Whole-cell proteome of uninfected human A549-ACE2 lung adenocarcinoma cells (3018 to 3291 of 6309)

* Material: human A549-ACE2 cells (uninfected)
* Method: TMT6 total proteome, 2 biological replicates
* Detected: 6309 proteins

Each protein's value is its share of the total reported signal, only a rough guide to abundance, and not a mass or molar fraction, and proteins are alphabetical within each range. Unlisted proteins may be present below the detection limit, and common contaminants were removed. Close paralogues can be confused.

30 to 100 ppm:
AP2-associated protein kinase 1 (AAK1); Broad substrate specificity ATP-binding cassette transporter ABCG2 (ABCG2); Long-chain-fatty-acid--CoA ligase 1 (ACSL1); Adhesion G-protein coupled receptor G6 (ADGRG6); ADP-ribosylhydrolase ARH3 (ADPRS); RAC-gamma serine/threonine-protein kinase (AKT3); 10-formyltetrahydrofolate dehydrogenase (ALDH1L2); Aldehyde dehydrogenase family 3 member B1 (ALDH3B1); MICOS complex subunit (APOO); Aprataxin (APTX); ADP-ribosylation factor 5 (ARF5); AT-rich interactive domain-containing protein 1B (ARID1B); ADP-ribosylation factor-like protein 8B (ARL8B); cAMP-regulated phosphoprotein 19 (ARPP19); ATP5MF-PTCD1 readthrough (ATP5MF-PTCD1); ATPase H(+)-transporting lysosomal accessory protein 2 (ATP6AP2); BRISC and BRCA1-A complex member 1 (BABAM1); HMG box transcription factor BBX (BBX); Bcl-2-like protein 13 (BCL2L13); Ribosome biogenesis protein BRX1 homolog (BRIX1); BUD13 homolog (BUD13); UPF0488 protein C8orf33 (C8orf33); Core-binding factor subunit beta (CBFB); Carbonyl reductase [NADPH] 3 (CBR3).
Vacuolar fusion protein CCZ1 homolog B (CCZ1B); Borealin (CDCA8); Major centromere autoantigen B (CENPB); Centromere-associated protein E (CENPE); Centrosomal protein 43 (CEP43); Cilia- and flagella-associated protein 36 (CFAP36); Chromatin assembly factor 1 subunit B (CHAF1B); Chromodomain-helicase-DNA-binding protein 8 (CHD8); Protein CIP2A (CIP2A); Clusterin (CLU); Conserved oligomeric Golgi complex subunit 3 (COG3); COMM domain-containing protein 1 (COMMD1); COP9 signalosome complex subunit 7a (COPS7A); Cytochrome c oxidase assembly protein COX14 (COX14); Crk-like protein (CRKL); CTTNBP2 N-terminal-like protein (CTTNBP2NL); Cytochrome P450 4F11 (CYP4F11); DCN1-like protein (DCUN1D1); Probable ATP-dependent RNA helicase DDX28 (DDX28); DENN domain-containing protein 1A (DENND1A); Derlin-1 (DERL1); Dehydrogenase/reductase SDR family member 7B (DHRS7B); Diaphanous homolog 2 (Drosophila), isoform CRA_c (DIAPH2); DmX-like protein 1 (DMXL1).
DnaJ homolog subfamily B member 6 (DNAJB6); Dedicator of cytokinesis protein 10 (DOCK10); Diphthine methyl ester synthase (DPH5); tRNA-dihydrouridine(20) synthase [NAD(P)+]-like (DUS2); Protein ECT2 (ECT2); eIF-2B GDP-GTP exchange factor subunit epsilon (EIF2B5); Elongator complex protein 4 (ELP4); Protein 4.1 (EPB41); Endoplasmic reticulum-Golgi intermediate compartment protein 3 (ERGIC3); 3'-5' exoribonuclease 1 (ERI1); Envoplakin (EVPL); Serine protease FAM111B (FAM111B); Soluble lamin-associated protein of 75 kDa (FAM169A); FAST kinase domain-containing protein 5, mitochondrial (FASTKD5); F-box only protein 3 (FBXO3); Adrenodoxin, mitochondrial (FDX1); FYVE, RhoGEF and PH domain-containing protein 4 (FGD4); Four and a half LIM domains protein 2 (FHL2); Peptidyl-prolyl cis-trans isomerase FKBP1A (FKBP1A); Fibronectin type-III domain-containing protein 3A (FNDC3A); 40S small subunit processome assembly factor 1 (FSAF1); 15-oxoprostaglandin 13-reductase (G3V3Y1); Polypeptide N-acetylgalactosaminyltransferase 10 (GALNT10); Polypeptide N-acetylgalactosaminyltransferase 14 (GALNT14).
Golgi to ER traffic protein 4 homolog (GET4); ADP-ribosylation factor-binding protein GGA1 (GGA1); GH3 domain-containing protein (GHDC); DNA replication complex GINS protein SLD5 (GINS4); mRNA export factor GLE1 (GLE1); Glyoxylate reductase 1 homolog (GLYR1); Mannose-1-phosphate guanylyltransferase regulatory subunit alpha (GMPPA); Guanine nucleotide-binding protein G(i) subunit alpha-1 (GNAI1); Guanine nucleotide-binding protein G(I)/G(S)/G(T) subunit beta-1 (GNB1); Guanine nucleotide-binding protein-like 3-like protein (GNL3L); Beta-adrenergic receptor kinase 1 (GRK2); Eukaryotic peptide chain release factor GTP-binding subunit ERF3B (GSPT2); Maleylacetoacetate isomerase (GSTZ1); General transcription factor IIH subunit 1 (GTF2H1); General transcription factor 3C polypeptide 5 (GTF3C5); Guanylate kinase (GUK1); Hepatoma-derived growth factor-related protein 3 (HDGFL3); Heme-binding protein 1 (HEBP1); Probable E3 ubiquitin-protein ligase HERC1 (HERC1); Inactive hydroxysteroid dehydrogenase-like protein 1 (HSDL1); Intraflagellar transport protein 25 homolog (IFT25); Integrator complex subunit 12 (INTS12); Integrator complex subunit 7 (INTS7); Immunity-related GTPase family Q protein (IRGQ).
Butyryl-CoA dehydrogenase (IVD); Histone acetyltransferase KAT7 (KAT7); Uncharacterized protein KIAA1671 (KIAA1671); Kinesin-like protein KIF3B (KIF3B); Kinesin-like protein KIFC1 (KIFC1); Kelch domain-containing protein 4 (KLHDC4); Histone-lysine N-methyltransferase 2A (KMT2A); Histone-lysine N-methyltransferase 2C (KMT2C); Kinase suppressor of Ras 1 (KSR1); Trans-3-hydroxy-L-proline dehydratase (L3HYPDH); Galectin-8 (LGALS8); Protein lin-7 homolog A (LIN7A); LLGL scribble cell polarity complex component 2 (LLGL2); Volume-regulated anion channel subunit LRRC8A (LRRC8A); Lipolysis-stimulated lipoprotein receptor (LSR); E3 ubiquitin-protein ligase listerin (LTN1); Putative RNA-binding protein Luc7-like 1 (LUC7L); Dual specificity mitogen-activated protein kinase kinase 4 (MAP2K4); Mitogen-activated protein kinase kinase kinase kinase 5 (MAP4K5); Mitogen-activated protein kinase 14 (MAPK14); MARCKS-related protein (MARCKSL1); Mediator of RNA polymerase II transcription subunit 12 (MED12); Myelin protein zero-like protein 1 (MPZL1); Large ribosomal subunit protein uL13m (MRPL13).
Large ribosomal subunit protein mL43 (MRPL43); Phosphatidylinositol-3,5-bisphosphate 3-phosphatase MTMR6 (MTMR6); Peptide chain release factor 1-like, mitochondrial (MTRF1L); Myosin-13 (MYH13); Neurobeachin (NBEA); Neurochondrin (NCDN); Nucleoporin NDC1 (NDC1); Cytochrome c oxidase subunit NDUFA4 (NDUFA4); NADH dehydrogenase [ubiquinone] iron-sulfur protein 8, mitochondrial (NDUFS8); NADH dehydrogenase [ubiquinone] flavoprotein 2, mitochondrial (NDUFV2); Nucleolus and neural progenitor protein (NEPRO); Neuroguidin (NGDN); Neugrin (NGRN); NIF3-like protein 1 (NIF3L1); Protein NipSnap homolog 2 (NIPSNAP2); Nucleoside diphosphate kinase B (NME2); Nicotinamide N-methyltransferase (NNMT); Nucleolar protein 9 (NOP9); Glucocorticoid receptor (NR3C1); Neuropilin-2 (NRP2); Histone-lysine N-methyltransferase NSD2 (NSD2); Non-structural maintenance of chromosomes element 1 homolog (NSMCE1); 5'-nucleotidase domain-containing protein 2 (NT5DC2); 5'-nucleotidase domain-containing protein 3 (NT5DC3).
Numb-like protein (NUMBL); Opioid growth factor receptor (OGFR); Origin recognition complex subunit 3 (ORC3); Origin recognition complex subunit 6 (ORC6); Serine/threonine-protein kinase OSR1 (OXSR1); Serine/threonine-protein kinase PAK 1 (PAK1); Paralemmin-1 (PALM); Alpha-parvin (PARVA); Poly(rC)-binding protein 2 (PCBP2); Propionyl-CoA carboxylase beta chain, mitochondrial (PCCB); Programmed cell death protein 5 (PDCD5); 2',5'-phosphodiesterase 12 (PDE12); 6-phosphofructo-2-kinase/fructose-2,6-bisphosphatase 2 (PFKFB2); PHD finger protein 10 (PHF10); Phosphorylase b kinase regulatory subunit beta (PHKB); Phosphatidylinositol 4-kinase type 2-alpha (PI4K2A); Phosphoinositide 3-kinase regulatory subunit 4 (PIK3R4); PIN2/TERF1-interacting telomerase inhibitor 1 (PINX1); Polycystin-2 (PKD2); Pleckstrin homology domain-containing family G member 3 (PLEKHG3); Perilipin-2 (PLIN2); PMS1 protein homolog 1 (PMS1); Paraneoplastic antigen Ma2 (PNMA2); Polypeptide N-acetylgalactosaminyltransferase (POC1B-GALNT4).
Protein O-glucosyltransferase 1 (POGLUT1); DNA-directed RNA polymerase II subunit RPB3 (POLR2C); Peptidyl-prolyl cis-trans isomerase E (PPIE); Serine/threonine-protein phosphatase 2A 55 kDa regulatory subunit B alpha isoform (PPP2R2A); Serine/threonine-protein phosphatase 4 regulatory subunit 2 (PPP4R2); Lysosomal Pro-X carboxypeptidase (PRCP); Protein kinase C delta type (PRKCD); Protein kinase C iota type (PRKCI); Pre-mRNA-splicing factor 38B (PRPF38B); Tyrosine-protein phosphatase non-receptor type 9 (PTPN9); Pseudouridine-5'-phosphatase (PUDP); Pyrroline-5-carboxylate reductase (PYCR2); Sulfhydryl oxidase 2 (QSOX2); Queuine tRNA-ribosyltransferase catalytic subunit 1 (QTRT1); Rab11 family-interacting protein 1 (RAB11FIP1); Ras-related protein Rab-24 (RAB24); Ras-related protein Rab-5A (RAB5A); Rab GTPase-activating protein 1-like (RABGAP1L); Rab5 GDP/GTP exchange factor (RABGEF1); Ran-binding protein 9 (RANBP9); Ras-associated and pleckstrin homology domains-containing protein 1 (RAPH1); RNA-binding protein 45 (RBM45); Rho-related GTP-binding protein RhoG (RHOG); E3 ubiquitin-protein ligase RNF113A (RNF113A).
RING finger protein 214 (RNF214); Ribonuclease P protein subunit p38 (RPP38); Small ribosomal subunit protein eS28 (RPS28); RRP15-like protein (RRP15); Reticulon-3 (RTN3); NAD(P)H oxidoreductase RTN4IP1, mitochondrial (RTN4IP1); Reticulon-4 receptor-like 2 (RTN4RL2); Protein Smaug homolog 2 (SAMD4B); Specifically androgen-regulated gene protein (SARG); Signal peptidase complex catalytic subunit SEC11 (SEC11A); Protein transport protein Sec24A (SEC24A); Protein transport protein Sec24B (SEC24B); Protein transport protein Sec61 subunit alpha isoform 1 (SEC61A1); Septin 10, isoform CRA_c (SEPTIN10); Histone-lysine N-methyltransferase SETD1A (SETD1A); Adapter SH3BGRL (SH3BGRL); Endophilin-B2 (SH3GLB2); NAD-dependent protein deacetylase sirtuin-2 (SIRT2); Solute carrier family 22 (Organic cation transporter), member 18, isoform CRA_a (SLC22A18); Solute carrier family 22 member 3 (SLC22A3); Choline transporter-like protein 1 (SLC44A1); High affinity cationic amino acid transporter 1 (SLC7A1); Telomerase-binding protein EST1A (SMG6); Nonsense-mediated mRNA decay factor SMG8 (SMG8).
Small nuclear ribonucleoprotein Sm D3 (SNRPD3); Superoxide dismutase [Mn], mitochondrial (SOD2); S1 RNA-binding domain-containing protein 1 (SRBD1); Serine/arginine-rich splicing factor 11 (SRSF11); Signal transducing adapter molecule 1 (STAM); STAM-binding protein (STAMBP); Serine/threonine-protein kinase 26 (STK26); Striatin-interacting protein 1 (STRIP1); Sulfotransferase (SULT1A4); Transcription initiation factor TFIID subunit 2 (TAF2); Serine/threonine-protein kinase TAO3 (TAOK3); TBC1 domain family member 10B (TBC1D10B); V-type proton ATPase 116 kDa subunit a 3 (TCIRG1); Tyrosyl-DNA phosphodiesterase 2 (TDP2); Transcriptional enhancer factor TEF-1 (TEAD1); Probable tRNA(His) guanylyltransferase (THG1L); THO complex subunit 3 (THOC3); Thymidine kinase, cytosolic (TK1); Transmembrane protein 65 (TMEM65); Thymosin beta-4 (TMSB4X); Transportin-3 (TNPO3); Trinucleotide repeat-containing gene 6B protein (TNRC6B); Toll-interacting protein (TOLLIP); Torsin-1A (TOR1A).
Torsin-3A (TOR3A); Translocating chain-associated membrane protein 1 (TRAM1); Tripartite motif-containing protein 26 (TRIM26); E3 ubiquitin-protein ligase TRIM56 (TRIM56); tRNA-intron lyase (TSEN34); tRNA-splicing endonuclease subunit Sen54 (TSEN54); Tumor suppressor candidate 3 (TUSC3); Thioredoxin domain-containing protein 9 (TXNDC9); Thioredoxin-like protein 4A (TXNL4A); Thioredoxin-disulfide reductase (TXNRD2); UDP-N-acetylhexosamine pyrophosphorylase (UAP1); Ubiquitin domain-containing protein UBFD1 (UBFD1); RING-type E3 ubiquitin transferase (UHRF1); Protein unc-93 homolog B1 (UNC93B1); Regulator of nonsense transcripts 3B (UPF3B); Nucleolar pre-ribosomal-associated protein 1 (URB1); Spermatogenesis-defective protein 39 homolog (VIPAS39); Very low-density lipoprotein receptor (VLDLR); Vacuolar ATPase assembly integral membrane protein VMA21 (VMA21); Vacuolar protein sorting-associated protein 28 homolog (VPS28); Serine/threonine-protein kinase VRK2 (VRK2); Vesicle transport through interaction with t-SNAREs homolog 1B (VTI1B); WW domain-containing adapter protein with coiled-coil (WAC); WD repeat-containing protein 82 (WDR82).
YEATS domain-containing protein 4 (YEATS4); YTH domain-containing family protein 2 (YTHDF2); Zinc finger and BTB domain-containing protein 11 (ZBTB11); Zinc finger C2HC domain-containing protein 1A (ZC2HC1A); Zinc finger CCCH domain-containing protein 7B (ZC3H7B); Palmitoyltransferase (ZDHHC20); Palmitoyltransferase ZDHHC5 (ZDHHC5); Zinc finger MYM-type protein 3 (ZMYM3); Box C/D snoRNA protein 1 (ZNHIT6); Zyxin (ZYX).